Aldh9a1, 4-trimethylaminobutyraldehyde dehydrogenase in Mus musculus (entries 1 to 260 of 521)

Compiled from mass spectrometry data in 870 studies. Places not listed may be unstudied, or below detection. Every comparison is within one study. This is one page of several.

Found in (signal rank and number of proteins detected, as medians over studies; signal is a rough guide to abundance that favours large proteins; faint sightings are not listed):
- γδT17 cells [no. 8 of 6100 (1 study)]
- late 1-cell embryo [no. 53 of 5200 (2 studies, 51 to 55)]
- late 2-cell embryo [no. 54 of 5200 (2 studies, 52 to 55)]
- MII oocytes [no. 49 of 3800 (4 studies, 40 to 110)]
- germinal vesicle oocytes [no. 51 of 3800 (2 studies, 36 to 66)]
- heart endothelial cells [no. 28 of 820 (1 study)]
- 4-cell embryo [no. 43 of 1700 (4 studies, 38 to 65)]
- morula [no. 54 of 2400 (4 studies, 37 to 67)]
- skeletal muscle endothelial cells [no. 31 of 810 (1 study)]
- 8-cell embryo [no. 48 of 1900 (4 studies, 34 to 74)]
- 2-cell embryo [no. 49 of 1800 (2 studies, 35 to 63)]
- oocytes [no. 52 of 2000 (8 studies, middle half 44 to 55)]
- 1-cell embryo [no. 52 of 2000 (2 studies, 37 to 66)]
- lung endothelial cells [no. 39 of 900 (1 study)]
- small intestine [no. 96 of 5200 (3 studies, 65 to 510)]
- metaphase II oocytes [no. 70 of 1600 (1 study)]
- oocytes and preimplantation embryos [no. 95 of 2600 (1 study)]
- kidney [no. 130 of 4800 (28 studies, middle half 110 to 170)]
- nucleus pulposus [no. 130 of 4300 (1 study)]
- kidney tubules [no. 160 of 6100 (2 studies, 150 to 160)]
- blastocyst [no. 140 of 4200 (5 studies, 47 to 470)]
- kidney cortex [no. 100 of 1700 (2 studies, 87 to 120)]
- lacrimal gland [no. 100 of 1500 (1 study)]
- liver [no. 200 of 4400 (98 studies, middle half 150 to 260)]
- full-grown oocytes [no. 170 of 3200 (2 studies, 49 to 290)]
- jejunum [no. 210 of 4500 (4 studies, 130 to 670)]
- preosteoclasts [no. 250 of 5600 (1 study)]
- hepatocytes [no. 210 of 3900 (5 studies, 140 to 700)]
- primary hepatocytes [no. 260 of 4900 (2 studies, 200 to 330)]
- small intestine epithelium [no. 240 of 4200 (2 studies, 160 to 330)]
- kidney (Mus musculus with Mouse kidney parvovirus) [no. 170 of 2100 (1 study)]
- preMegE bone marrow progenitors [no. 250 of 4200 (1 study)]
- submandibular gland [no. 240 of 3900 (1 study)]
- mini-oocytes [no. 300 of 6000 (1 study)]
- kidney glomerulus [no. 370 of 8800 (1 study)]
- peritoneal mast cells [no. 270 of 4700 (1 study)]
- spermatocytes [no. 340 of 7000 (1 study)]
- subcutaneous adipose tissue [no. 320 of 6200 (2 studies, 310 to 320)]
- spleen T cells [no. 240 of 3300 (1 study)]
- reticulocytes [no. 180 of 2000 (1 study)]
- pancreatic islets [no. 300 of 5500 (7 studies, 160 to 580)]
- gonadal adipose tissue [no. 330 of 6400 (1 study)]
- glomeruli [no. 430 of 9700 (1 study)]
- preCFU-E bone marrow progenitors [no. 300 of 4400 (1 study)]
- abscess interface (Mus musculus with Staphylococcus aureus) [no. 210 of 2200 (1 study)]
- Hoxb8-derived macrophages [no. 330 of 5100 (2 studies, 300 to 360)]
- intestine [no. 360 of 6000 (4 studies, 120 to 940)]
- ovary [no. 390 of 6900 (2 studies, 250 to 540)]
- splenic red pulp macrophages [no. 380 of 6400 (1 study)]
- visceral adipose tissue [no. 390 of 6300 (2 studies, 360 to 410)]
- astrocytes [no. 400 of 6800 (2 studies, 260 to 540)]
- testis [no. 360 of 5200 (9 studies, middle half 300 to 380)]
- J774A.1 cells [no. 390 of 5900 (1 study)]
- dorsal root ganglion macrophages [no. 220 of 1900 (1 study)]
- T cells [no. 360 of 5100 (4 studies, 240 to 760)]
- lineage-negative bone marrow cells [no. 330 of 4000 (1 study)]
- blood progenitor cells [no. 480 of 8300 (1 study)]
- IMG microglial cells [no. 460 of 7700 (2 studies, 390 to 530)]
- sublingual gland [no. 330 of 3900 (1 study)]
- leukemia stem cells [no. 420 of 6100 (2 studies, 300 to 550)]
- alveolar macrophages [no. 350 of 4000 (1 study)]
- intestinal organoids [no. 370 of 4600 (3 studies, 210 to 480)]
- MutuDC cells [no. 440 of 6400 (1 study)]
- monocytic MDSCs [no. 240 of 1900 (1 study)]
- bone marrow-derived macrophages [no. 340 of 3600 (13 studies, middle half 280 to 470)]
- BMA3.1A7 cells [no. 430 of 5500 (1 study)]
- lung fibroblasts [no. 490 of 7100 (1 study)]
- bone marrow-derived dendritic cells [no. 320 of 2900 (2 studies, 270 to 360)]
- liver endothelial cells [no. 380 of 4100 (1 study)]
- brown adipose tissue [no. 370 of 3800 (12 studies, middle half 310 to 420)]
- Paneth cells [no. 410 of 4600 (1 study)]
- B cells [no. 470 of 6000 (3 studies, 400 to 610)]
- sperm [no. 390 of 4200 (3 studies, 270 to 490)]
- embryo [no. 450 of 5400 (2 studies, 51 to 850)]
- pancreas [no. 430 of 4800 (4 studies, 180 to 670)]
- cultured microglia [no. 520 of 7000 (1 study)]
- spinal cord macrophages [no. 570 of 8400 (1 study)]
- B16 cells [no. 470 of 5600 (1 study)]
- glomerulus [no. 410 of 4200 (5 studies, 270 to 940)]
- cortical thymic epithelial cells [no. 340 of 2900 (1 study)]
- adipose tissue [no. 510 of 6500 (1 study)]
- spleen B cells [no. 490 of 5900 (2 studies, 470 to 500)]
- urine [no. 230 of 1300 (2 studies, 120 to 340)]
- lymph node T cells [no. 540 of 7000 (1 study)]
- Paneth cells (Mus musculus with Salmonella enterica) [no. 440 of 4600 (1 study)]
- bone marrow monocytes [no. 410 of 4100 (1 study)]
- bone marrow-derived dendritic cells (Mus musculus with Murine coronavirus) [no. 330 of 2600 (1 study)]
- NSC-34 cells [no. 520 of 6300 (1 study)]
- LLC cells [no. 490 of 5500 (1 study)]
- peritoneal exudate cells [no. 460 of 4700 (1 study)]
- pancreatic beta cells [no. 350 of 2700 (2 studies, 210 to 480)]
- N9 microglia [no. 530 of 6300 (1 study)]
- alveolar type 2 cells [no. 410 of 3700 (1 study)]
- kidney abscess (Mus musculus with Staphylococcus aureus) [no. 310 of 2100 (1 study)]
- dorsal root ganglion [no. 600 of 7900 (3 studies, 410 to 1000)]
- cancer-associated fibroblasts [no. 500 of 5500 (1 study)]
- brain endothelial cells [no. 380 of 3100 (7 studies, 45 to 630)]
- large intestine [no. 590 of 7300 (1 study)]
- peritoneal macrophages [no. 570 of 6800 (1 study)]
- immortalized bone marrow-derived macrophages [no. 460 of 4400 (5 studies, 360 to 1100)]
- spleen [no. 550 of 6100 (13 studies, middle half 370 to 840)]
- colon (Mus musculus with Citrobacter rodentium) [no. 490 of 4700 (1 study)]
- cytotoxic T cells [no. 570 of 6600 (5 studies, 520 to 720)]
- gastruloids [no. 500 of 5000 (1 study)]
- AML12 cells [no. 450 of 4100 (3 studies, 300 to 1000)]
- retinal progenitor cells [no. 490 of 4700 (1 study)]
- activated B cells [no. 630 of 7800 (2 studies, 500 to 750)]
- orthotopic ovarian tumor [no. 220 of 930 (1 study)]
- thymus [no. 640 of 7800 (3 studies, 360 to 880)]
- naive CD8+ T cells [no. 500 of 4700 (2 studies, 320 to 680)]
- gonadal white adipocytes [no. 650 of 7600 (1 study)]
- ileum [no. 300 of 1600 (3 studies, 240 to 420)]
- macrophages [no. 550 of 5500 (2 studies, 340 to 770)]
- Ba/F3 cells [no. 530 of 4900 (3 studies, 480 to 1100)]
- BV-2 cells [no. 590 of 6000 (5 studies, 450 to 1300)]
- ileum (Mus musculus with Schistosoma mansoni) [no. 250 of 1100 (1 study)]
- microglia [no. 570 of 5600 (10 studies, middle half 460 to 640)]
- reprogrammed hepatocytes [no. 480 of 3800 (1 study)]
- iKras PDAC cells [no. 550 of 5100 (1 study)]
- RAW264.7 cells (Mus musculus with Streptococcus suis) [no. 410 of 2800 (1 study)]
- CD4+ T cells [no. 610 of 6100 (9 studies, middle half 430 to 720)]
- mammary xenograft tumor (Homo sapiens with Mus musculus) [no. 710 of 8100 (1 study)]
- sciatic nerve [no. 590 of 5500 (6 studies, 420 to 880)]
- intestinal juice [no. 150 of 360 (1 study)]
- peripheral nerve [no. 430 of 2900 (1 study)]
- ventral tegmental area [no. 460 of 3200 (1 study)]
- pluripotent stem cells [no. 690 of 7000 (1 study)]
- pancreatic cancer cells [no. 700 of 7100 (1 study)]
- cecum [no. 540 of 4200 (1 study)]
- blood myeloid cells [no. 650 of 6000 (1 study)]
- T-cell blasts [no. 540 of 4100 (1 study)]
- Th2 cells [no. 720 of 7200 (2 studies, 700 to 730)]
- blood basophils [no. 520 of 3700 (1 study)]
- lung neutrophils [no. 540 of 4000 (2 studies, 520 to 560)]
- B16-F10 cells [no. 740 of 7400 (1 study)]
- bone marrow neutrophils [no. 530 of 3700 (4 studies, 500 to 640)]
- lung adenocarcinoma cells [no. 640 of 5500 (1 study)]
- marginal zone B cells [no. 610 of 4900 (1 study)]
- subcutaneous white adipose tissue [no. 680 of 6100 (3 studies, 360 to 710)]
- splenic marginal zone B cells [no. 610 of 4900 (1 study)]
- RAW264.7 cells [no. 550 of 3800 (6 studies, 310 to 720)]
- podocytes [no. 660 of 5500 (2 studies, 530 to 780)]
- bone marrow-derived macrophages (Mus musculus with Mycobacterium avium) [no. 410 of 2100 (1 study)]
- bone marrow pro/pre-B cells [no. 590 of 4200 (1 study)]
- epididymal white adipose tissue [no. 630 of 4800 (5 studies, 370 to 1000)]
- bone marrow [no. 610 of 4400 (4 studies, 410 to 1400)]
- midbrain [no. 650 of 5100 (1 study)]
- pancreatic epithelial cells [no. 670 of 5400 (1 study)]
- CD8+ T cells [no. 750 of 6500 (15 studies, middle half 600 to 920)]
- natural killer cells [no. 630 of 4600 (2 studies, 610 to 650)]
- cochlea [no. 340 of 1300 (1 study)]
- activated CD4+ T cells [no. 650 of 4600 (2 studies, 620 to 680)]
- thoracic aorta [no. 860 of 7900 (1 study)]
- hematopoietic stem cells [no. 380 of 1500 (3 studies, 230 to 1000)]
- activated splenocytes [no. 690 of 5000 (1 study)]
- induced regulatory T cells [no. 600 of 3800 (1 study)]
- Hoxb8 progenitor cells [no. 680 of 4800 (1 study)]
- AML cells [no. 740 of 5600 (1 study)]
- colon epithelial cells [no. 680 of 4700 (5 studies, 630 to 1400)]
- neuroblastoma tumor [no. 910 of 8200 (2 studies, 790 to 1000)]
- stomach [no. 900 of 7700 (3 studies, 540 to 940)]
- MIN6 cells [no. 770 of 5600 (2 studies, 430 to 1100)]
- CGR8 cells [no. 800 of 6000 (1 study)]
- Neuro-2a cells [no. 750 of 5200 (4 studies, 550 to 1000)]
- round spermatids [no. 820 of 6100 (2 studies, 670 to 970)]
- naive CD4+ T cells [no. 620 of 3500 (4 studies, 470 to 1100)]
- proximal colon [no. 810 of 5900 (1 study)]
- lung tumor [no. 740 of 5000 (2 studies, 570 to 920)]
- hematopoietic progenitor cells [no. 860 of 6600 (1 study)]
- osteoclasts [no. 620 of 3400 (1 study)]
- calvaria [no. 720 of 4600 (1 study)]
- lens fiber cells [no. 510 of 2300 (1 study)]
- colon [no. 630 of 3400 (11 studies, middle half 580 to 810)]
- pancreatic cancer organoids [no. 770 of 5100 (1 study)]
- distal colon [no. 840 of 6000 (1 study)]
- brainstem [no. 770 of 5000 (2 studies, 650 to 890)]
- blood plasma (Mus musculus with Candida albicans) [no. 240 of 450 (1 study)]
- hepatocellular carcinoma tumor [no. 370 of 1100 (1 study)]
- colon epithelium (Mus musculus with Citrobacter rodentium) [no. 900 of 6300 (1 study)]
- embryonic stem cells [no. 790 of 4900 (26 studies, middle half 710 to 1200)]
- spinal cord [no. 650 of 3300 (5 studies, 450 to 960)]
- lens [no. 630 of 3100 (2 studies, 600 to 660)]
- MH22a cells [no. 910 of 6300 (1 study)]
- thalamus [no. 840 of 5200 (2 studies, 820 to 860)]
- embryo head [no. 1000 of 7400 (1 study)]
- skin fibroblasts [no. 860 of 5400 (1 study)]
- middle cerebral artery [no. 380 of 1100 (1 study)]
- forearm bone [no. 940 of 6400 (1 study)]
- lung [no. 840 of 5000 (21 studies, middle half 610 to 1100)]
- mesangial cells [no. 700 of 3500 (1 study)]
- intestinal epithelial cells [no. 1000 of 7300 (1 study)]
- LSK hematopoietic stem and progenitor cells [no. 470 of 1500 (1 study)]
- NIH-3T3 cells [no. 780 of 4300 (9 studies, middle half 540 to 1300)]
- pelvis [no. 940 of 6100 (1 study)]
- KPK cells [no. 730 of 3700 (1 study)]
- gastric epithelial cells [no. 810 of 4400 (1 study)]
- circle of Willis [no. 780 of 4000 (1 study)]
- forebrain [no. 850 of 4700 (2 studies, 490 to 1200)]
- ML-1 cells [no. 1000 of 7000 (1 study)]
- synovial fluid [no. 560 of 2000 (1 study)]
- Th17 cells [no. 700 of 3100 (1 study)]
- tendon [no. 690 of 3000 (2 studies, 660 to 710)]
- Hepa 1-6 cells [no. 1000 of 6100 (2 studies, 580 to 1400)]
- splenic CD4+ T cells [no. 530 of 1700 (1 study)]
- mast cells [no. 1100 of 6600 (1 study)]
- MPC3 cells [no. 660 of 2500 (1 study)]
- immortalized macrophages [no. 770 of 3400 (2 studies, 680 to 850)]
- mIMCD-3 cells [no. 940 of 5100 (2 studies, 920 to 960)]
- NCU10K cells [no. 800 of 3600 (1 study)]
- corpus callosum [no. 950 of 5100 (2 studies, 790 to 1100)]
- colonic mucus [no. 520 of 1500 (1 study)]
- liver-recruited macrophages [no. 910 of 4600 (1 study)]
- Hoxb8-FL cells [no. 690 of 2600 (1 study)]
- tenocytes [no. 1100 of 6200 (1 study)]
- right atrium [no. 1000 of 5500 (2 studies, 1000 to 1100)]
- prefrontal cortex [no. 1100 of 5600 (4 studies, 770 to 1200)]
- glomerular endothelial cells [no. 890 of 4000 (1 study)]
- aorta [no. 840 of 3600 (5 studies, 520 to 1000)]
- cortical astrocytes [no. 1100 of 6500 (1 study)]
- paw skin [no. 1200 of 6900 (2 studies, 1100 to 1200)]
- RIL-175 cells [no. 620 of 1900 (1 study)]
- liver sinusoidal endothelial cells [no. 1200 of 6500 (1 study)]
- C2C12 cells [no. 1100 of 6100 (2 studies, 930 to 1300)]
- neural retina [no. 1200 of 6200 (2 studies, 610 to 1700)]
- 3T3-L1 adipocytes [no. 790 of 3000 (1 study)]
- femur [no. 890 of 3700 (2 studies, 770 to 1000)]
- pre-B cells [no. 810 of 3000 (2 studies, 760 to 850)]
- LM3 cells [no. 1100 of 5800 (1 study)]
- retina [no. 840 of 3100 (15 studies, middle half 670 to 1100)]
- neural progenitor cells [no. 1000 of 4600 (2 studies, 550 to 1500)]
- small cell lung cancer cells [no. 1200 of 5700 (1 study)]
- gonadal white adipose tissue [no. 500 of 1000 (1 study)]
- activated T cells [no. 740 of 2300 (1 study)]
- left atrium [no. 1100 of 5300 (2 studies, 1100 to 1200)]
- right ventricle [no. 1100 of 4800 (4 studies, 840 to 1500)]
- cornea [no. 530 of 1100 (1 study)]
- spermatogonia [no. 1200 of 5900 (2 studies, 840 to 1600)]
- ear dermis [no. 700 of 2000 (1 study)]
- cardiomyocytes [no. 990 of 3900 (2 studies, 930 to 1100)]
- cortical cultures (Mus musculus with Human alphaherpesvirus 1) [no. 1000 of 4100 (1 study)]
- spinal cord stem cell cultures [no. 1100 of 4900 (1 study)]
- granulosa cells [no. 920 of 3200 (1 study)]
- Hoxb8-derived neutrophils [no. 1000 of 3900 (1 study)]
- cerebellum [no. 980 of 3600 (11 studies, middle half 790 to 1300)]
- prostate [no. 900 of 3100 (2 studies, 840 to 970)]
- hypothalamus [no. 1000 of 3900 (9 studies, middle half 940 to 1300)]
- fibroblasts [no. 1300 of 6400 (2 studies, 1100 to 1500)]
- intestinal villus [no. 520 of 1000 (1 study)]
- MEF cells [no. 1200 of 5100 (1 study)]
- dentate gyrus [no. 1000 of 3800 (2 studies, 880 to 1100)]
- bone marrow inflammatory monocytes [no. 1400 of 6700 (1 study)]
- brain [no. 1100 of 4400 (45 studies, middle half 820 to 1300)]
- heart left ventricle [no. 1100 of 4600 (4 studies, 720 to 1500)]
- small mesenteric artery [no. 550 of 1100 (1 study)]
- cortical cultures [no. 1100 of 4200 (1 study)]
- lymph node fibroblastic reticular cells [no. 890 of 2800 (1 study)]
- fetal liver HSPCs [no. 1100 of 3800 (1 study)]
- posterior presomitic mesoderm [no. 1500 of 7400 (1 study)]
- KP-1 cells [no. 1100 of 3600 (1 study)]
- lung tumor-derived cells [no. 750 of 1800 (1 study)]